**Protein abundance in yeast-phase Paracoccidioides brasiliensis Pb18 grown with zinc**

Paracoccidioides brasiliensis is a thermodimorphic fungus that causes paracoccidioidomycosis. It grows as a yeast at body temperature. Here yeast cells of strain Pb18 were grown for 24 h in MMcM defined medium supplemented with zinc sulfate, the zinc-replete control for a study of zinc deprivation. Soluble proteins from bead-beaten cells were measured by label-free data-independent mass spectrometry.

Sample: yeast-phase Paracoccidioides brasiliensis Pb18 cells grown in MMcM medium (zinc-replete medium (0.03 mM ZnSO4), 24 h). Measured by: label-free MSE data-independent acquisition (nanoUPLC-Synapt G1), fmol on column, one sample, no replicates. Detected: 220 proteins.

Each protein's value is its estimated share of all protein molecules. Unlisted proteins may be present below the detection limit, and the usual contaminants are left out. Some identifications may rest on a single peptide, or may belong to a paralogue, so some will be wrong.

rank,gene_name,protein_name,amount (%)
1,PADG_08118,Hsp72-like protein,4.7
2,PADG_02411,Glyceraldehyde-3-phosphate dehydrogenase,4
3,PADG_04059,Enolase,3
4,PADG_07524,Nucleoside diphosphate kinase,2.5
5,PADG_08369,Hsp60-like protein,2.5
6,PADG_06488,peptidylprolyl isomerase,2
7,PADG_00430,Hsp7-like protein,1.8
8,PADG_07210,Malate dehydrogenase,1.6
9,PADG_04718,2-methylcitrate dehydratase,1.5
10,PADG_04288,Uncharacterized protein,1.5
11,PADG_07749,NAD(P)H:quinone oxidoreductase_ type IV,1.4
12,PADG_00995,Ubiquitin-40S ribosomal protein S27a,1.4
13,PADG_02785,Hsp88-like protein,1.3
14,PADG_05798,SsDNA binding protein,1.3
15,PADG_08054,Malate dehydrogenase_ NAD-dependent,1.2
16,PADG_08349,ATP synthase subunit beta,1.2
17,PADG_02652,RRM domain-containing protein,1.2
18,PADG_02561,ATP synthase subunit alpha,1.1
19,PADG_01209,"Probable enoyl-CoA hydratase, mitochondrial",1.1
20,PADG_00692,Elongation factor 1-alpha,1.1
21,PADG_03562,Chaperone DnaK,1.1
22,PADG_06265,Elongation factor 1-gamma,1
23,PADG_06906,Triosephosphate isomerase,1
24,PADG_11950,Uncharacterized protein,0.99
25,PADG_06515,Mitochondrial glycoprotein,0.95
26,PADG_00668,Fructose-bisphosphate aldolase 1,0.93
27,PADG_03841,Protein disulfide-isomerase,0.92
28,PADG_02896,Translation elongation factor EF1B beta/delta subunit guanine nucleotide exchange domain-containing protein,0.9
29,PADG_08328,5-methyltetrahydropteroyltriglutamate-homocysteine S-methyltransferase,0.89
30,PADG_07420,Transaldolase,0.87
31,PADG_05504,Thioredoxin,0.86
32,PADG_04710,Citrate synthase,0.84
33,PADG_03963,SHSP domain-containing protein,0.79
34,PADG_00688,F-type H+-transporting ATPase subunit H,0.77
35,PADG_02981,D-lactate dehydratase,0.77
36,PADG_04440,14-3-3 domain-containing protein,0.75
37,PADG_08244,60S acidic ribosomal protein P1,0.74
38,PADG_04379,STI1 domain-containing protein,0.73
39,PADG_07715,Hsp90-like protein,0.69
40,PADG_06136,CsbD-like domain-containing protein,0.67
41,PADG_00656,Non-histone chromosomal protein 6,0.66
42,PADG_11679,Proliferating cell nuclear antigen,0.65
43,PADG_01372,Mannitol-1-phosphate 5-dehydrogenase,0.64
44,PADG_03163,Peroxidase,0.63
45,PADG_07789,ATP synthase subunit delta_ mitochondrial,0.62
46,PADG_08406,O-acetylhomoserine (Thiol)-lyase,0.61
47,PADG_08387,Citrate synthase,0.6
48,PADG_08465,Fumarylacetoacetase,0.59
49,PADG_02592,fumarate reductase (NADH),0.59
50,PADG_07782,Deoxyuridine 5'-triphosphate nucleotidohydrolase,0.57
51,PADG_06490,Formamidase,0.57
52,PADG_01886,Adenosylhomocysteinase,0.57
53,PADG_08615,Tropomyosin,0.57
54,PADG_05085,1-pyrroline-5-carboxylate dehydrogenase,0.54
55,PADG_00183,Profilin,0.54
56,PADG_08125,Elongation factor 2,0.53
57,PADG_02845,CORD and CS domain-containing protein,0.53
58,PADG_02764,Thioredoxin-like fold domain-containing protein,0.53
59,PADG_00921,Uncharacterized protein,0.51
60,PADG_06978,Cytochrome c,0.51
61,PADG_02214,4-aminobutyrate aminotransferase,0.51
62,PADG_02555,RRM domain-containing protein,0.5
63,PADG_04056,14-3-3 family protein epsilon,0.49
64,PADG_12077,Actin,0.48
65,PADG_02967,PH domain-containing protein,0.47
66,PADG_11845,Aconitate hydratase_ mitochondrial,0.47
67,PADG_00324,Catalase,0.46
68,PADG_08212,VOC domain-containing protein,0.45
69,PADG_04175,Inorganic pyrophosphatase,0.45
70,PADG_02728,Sulfite oxidase,0.44
71,PADG_00465,Uncharacterized protein,0.44
72,PADG_06992,GrpE protein homolog,0.43
73,PADG_00422,RRM domain-containing protein,0.43
74,PADG_06805,"Short/branched chain specific acyl-CoA dehydrogenase, mitochondrial",0.42
75,PADG_01706,"Fructose-1,6-bisphosphatase",0.41
76,PADG_05906,Histone H2A,0.41
77,PADG_08468,4-hydroxyphenylpyruvate dioxygenase,0.41
78,PADG_07422,Uncharacterized protein,0.4
79,PADG_07606,D-xylose reductase [NAD(P)H],0.39
80,PADG_11132,Phosphoglucomutase,0.39
81,PADG_02473,Pirin,0.39
82,PADG_04730,Nascent polypeptide-associated complex subunit alpha,0.39
83,PADG_11379,60S ribosomal protein L5,0.39
84,PADG_07213,Acetyltransferase component of pyruvate dehydrogenase complex,0.38
85,PADG_03073,Nuclear movement protein nudC,0.38
86,PADG_04729,ATP synthase subunit d_ mitochondrial,0.37
87,PADG_08466,Homogentisate 1_2-dioxygenase,0.37
88,PADG_02446,60S acidic ribosomal protein P2,0.37
89,PADG_01100,Uracil phosphoribosyltransferase,0.36
90,PADG_06033,NIPSNAP domain-containing protein,0.35
91,PADG_07435,L-xylulose reductase,0.35
92,PADG_06196,NADH:flavin oxidoreductase/NADH oxidase N-terminal domain-containing protein,0.35
93,PADG_06382,acetyl-CoA C-acetyltransferase,0.34
94,PADG_05947,Nicotinate-nucleotide pyrophosphorylase [carboxylating],0.33
95,PADG_01711,Activator of Hsp90 ATPase AHSA1-like N-terminal domain-containing protein,0.33
96,PADG_05922,Peptidase M20 dimerisation domain-containing protein,0.32
97,PADG_00873,Histone H3,0.32
98,PADG_02761,Hsp75-like protein,0.31
99,PADG_01928,S-adenosylmethionine synthase,0.29
100,PADG_01483,Isocitrate lyase,0.29
101,PADG_00872,Histone H4,0.29
102,PADG_07946,Thioredoxin peroxidase,0.29
103,PADG_11405,Alcohol dehydrogenase 1,0.29
104,PADG_07907,Uncharacterized protein,0.28
105,PADG_02914,Aminomethyltransferase,0.28
106,PADG_03466,3-hydroxyisobutyrate dehydrogenase,0.27
107,PADG_05721,Large ribosomal subunit protein uL4 C-terminal domain-containing protein,0.27
108,PADG_07803,60S ribosomal protein L12,0.27
109,PADG_02246,Adenosine kinase,0.27
110,PADG_00210,Glycine cleavage system P protein,0.26
111,PADG_02735,Proteasome subunit alpha type,0.25
112,PADG_08391,Plasma membrane ATPase,0.25
113,PADG_05822,Pyridoxine biosynthesis protein pyroA,0.25
114,PADG_05750,"Cytochrome c oxidase subunit 6, mitochondrial",0.25
115,PADG_05907,Histone H2B,0.24
116,PADG_04167,aspartyl aminopeptidase,0.24
117,PADG_02030,Hsp90 chaperone protein kinase-targeting subunit,0.24
118,PADG_05338,60S ribosomal protein L18-B,0.23
119,PADG_05081,Aldehyde dehydrogenase,0.23
120,PADG_02683,UV excision repair protein Rad23,0.23
121,PADG_02063,Pyruvate dehydrogenase (Acetyl-transferring) E1 component_ alpha subunit,0.23
122,PADG_04099,Phosphoribosylaminoimidazolecarboxamide formyltransferase/IMP cyclohydrolase,0.23
123,PADG_01755,Superoxide dismutase,0.23
124,PADG_01954,Superoxide dismutase,0.22
125,PADG_05356,Isochorismatase-like domain-containing protein,0.22
126,PADG_08503,Phosphoenolpyruvate carboxykinase,0.22
127,PADG_00443,Dihydropteroate synthase,0.22
128,PADG_03118,Glucose-6-phosphate 1-epimerase,0.21
129,PADG_04604,Transketolase,0.21
130,PADG_00663,Homoserine dehydrogenase,0.21
131,PADG_07081,Probable electron transfer flavoprotein subunit alpha,0.21
132,PADG_02343,MYG1 protein,0.21
133,PADG_00052,Succinate dehydrogenase [ubiquinone] flavoprotein subunit_ mitochondrial,0.2
134,PADG_03203,BAR domain-containing protein,0.2
135,PADG_02249,60S ribosomal protein L2,0.2
136,PADG_07771,6-phosphogluconolactonase,0.2
137,PADG_07884,Polyadenylate-binding protein,0.19
138,PADG_01949,Elongation factor Tu,0.19
139,PADG_01687,acetyl-CoA C-acyltransferase,0.19
140,PADG_04939,Succinyl-CoA:3-ketoacid-coenzyme A transferase,0.19
141,PADG_06756,Histidine biosynthesis trifunctional protein,0.18
142,CPYA,Carboxypeptidase Y homolog A,0.18
143,PADG_04516,Glutamate dehydrogenase,0.18
144,PADG_00714,Pyruvate decarboxylase,0.17
145,PADG_07370,methylcrotonoyl-CoA carboxylase,0.17
146,PADG_03276,S-(hydroxymethyl)glutathione dehydrogenase,0.17
147,PADG_06740,aldehyde dehydrogenase (NAD(+)),0.17
148,PADG_02338,DUF6699 domain-containing protein,0.17
149,PADG_01278,Pyruvate kinase,0.17
150,PADG_05523,Probable quinone oxidoreductase,0.17
151,PADG_01551,Thioredoxin reductase,0.16
152,PADG_03856,Ribosomal protein L15,0.16
153,PADG_00912,Amine oxidase domain-containing protein,0.16
154,PADG_01407,40S ribosomal protein,0.16
155,PADG_08368,Cofilin,0.16
156,PADG_07369,Isovaleryl-CoA dehydrogenase,0.15
157,PADG_04828,Adenylosuccinate lyase,0.15
158,PADG_06568,Translationally-controlled tumor protein homolog,0.15
159,PADG_08715,Ribosomal eL28/Mak16 domain-containing protein,0.14
160,PADG_08464,Maleylacetoacetate isomerase,0.14
161,PADG_05239,Tubulin-specific chaperone A,0.14
162,PADG_01387,60S ribosomal protein L7,0.14
163,PADG_01564,Methylmalonate-semialdehyde dehydrogenase (Acylating),0.14
164,PADG_04501,Cytochrome b-c1 complex subunit 7,0.14
165,PADG_06494,Dihydrolipoyl dehydrogenase,0.14
166,PADG_04559,Cytochrome b5 heme-binding domain-containing protein,0.13
167,PADG_08376,Aspartate-semialdehyde dehydrogenase,0.13
168,PADG_05034,RRM domain-containing protein,0.13
169,PADG_02183,Nudix hydrolase domain-containing protein,0.13
170,PADG_07506,Protein phosphatase inhibitor 2 (IPP-2),0.12
171,PADG_02022,Clathrin light chain,0.12
172,PADG_05883,60S ribosomal protein L25,0.12
173,PADG_06290,Proteasome endopeptidase complex,0.12
174,PADG_07515,UBX domain-containing protein 1,0.11
175,PADG_04165,Peripheral subunit-binding (PSBD) domain-containing protein,0.11
176,PADG_02260,Succinate--CoA ligase,0.11
177,PADG_05492,Oxidoreductase,0.11
178,PADG_04810,GTP-binding nuclear protein,0.11
179,PADG_01314,Pyridoxal phosphate homeostasis protein,0.11
180,PADG_01328,Ornithine aminotransferase,0.11
181,PADG_05157,Cell surface protein,0.1
182,PADG_04761,Mannosyl-oligosaccharide glucosidase,0.1
183,PADG_02759,Ribosome recycling factor domain-containing protein,0.1
184,PADG_04687,Glucose 1-dehydrogenase,0.1
185,PADG_04397,Cytochrome c oxidase subunit 4_ mitochondrial,0.099
186,PADG_06876,3-hydroxyisobutyryl-CoA hydrolase_ mitochondrial,0.097
187,PADG_05310,Leukotriene A(4) hydrolase,0.093
188,PADG_03115,Nascent polypeptide-associated complex subunit alpha-like UBA domain-containing protein,0.093
189,PADG_05683,Cell division control protein 48,0.089
190,PADG_07964,V-type proton ATPase subunit E,0.088
191,PADG_01692,Uncharacterized protein,0.085
192,PADG_02352,HMA domain-containing protein,0.084
193,PADG_00140,Uncharacterized protein,0.083
194,PADG_04067,Proteasome subunit beta type,0.083
195,PADG_11711,ATP-dependent RNA helicase eIF4A,0.08
196,PADG_00240,SNF7 family protein Fti1/Did2,0.079
197,PADG_03210,Altered inheritance of mitochondria protein 41,0.079
198,PADG_08605,40S ribosomal protein S28,0.077
199,PADG_12253,60S ribosomal protein L3,0.077
200,PADG_00128,Tubulin alpha chain,0.075
201,PADG_06861,SsDNA binding protein Ssb3,0.074
202,PADG_03964,Fumarylacetoacetase-like C-terminal domain-containing protein,0.069
203,RPS0,Small ribosomal subunit protein uS2,0.067
204,PADG_02833,ADP-ribosylation factor,0.067
205,PADG_03559,Cytochrome b5 heme-binding domain-containing protein,0.066
206,PADG_04311,CCHC-type domain-containing protein,0.062
207,PADG_07813,ATP synthase subunit gamma,0.062
208,PADG_11424,Cleavage and polyadenylation specificity factor subunit 5,0.06
209,PADG_07670,SAP domain-containing protein,0.06
210,PADG_07609,Dihydroxy-acid dehydratase,0.056
211,PADG_02445,40S ribosomal protein S15,0.056
212,PADG_00674,Uncharacterized protein,0.052
213,PADG_02825,LSM2-LSM8 complex subunit LSM8,0.048
214,PADG_00466,Mitochondrial genome maintenance protein MGM101,0.045
215,PADG_07714,NTF2 domain-containing protein,0.036
216,PADG_00828,Uncharacterized protein,0.036
217,PADG_01291,Enoyl-CoA hydratase/isomerase,0.033
218,PADG_05642,SRP9 domain-containing protein,0.007
219,PADG_11235,Uncharacterized protein,0.005
220,PADG_07134,Histone H4,0.0034

The most abundant proteins are heat shock proteins (Hsp70 and Hsp60 family members) and glycolytic enzymes such as glyceraldehyde-3-phosphate dehydrogenase, enolase, triosephosphate isomerase and fructose-bisphosphate aldolase, as expected for a growing yeast-form fungus. TCA-cycle and methylcitrate-cycle enzymes (malate dehydrogenase, citrate synthase, 2-methylcitrate dehydratase) and ATP synthase subunits also rank high. Formamidase, a known abundant antigen of this fungus, is detected, and several highly ranked proteins remain uncharacterized. Values are each protein's share of the total measured protein, not absolute amounts, and the replicates are repeat injections of a single sample rather than independent cultures.